Chondrolectin (CHODL) in Homo sapiens

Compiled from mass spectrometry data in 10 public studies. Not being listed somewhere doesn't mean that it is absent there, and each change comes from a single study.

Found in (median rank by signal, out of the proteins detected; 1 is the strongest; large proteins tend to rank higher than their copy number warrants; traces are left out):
- urine | no. 630 of 1700 (6 studies, 430 to 1500)
- iPSC-derived neurons | no. 3000 of 7600 (2 studies, 620 to 5300)

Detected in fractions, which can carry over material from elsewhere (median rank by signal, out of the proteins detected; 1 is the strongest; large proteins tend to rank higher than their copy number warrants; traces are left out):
- NLF cells, plasma membrane | no. 710 of 4300 (1 study)

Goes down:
- TNFα and IL-1β stimulation (14 days) vs unstimulated — small extracellular vesicles from the supernatant of human iPSC-derived astrocytes — 3.5x (n=5)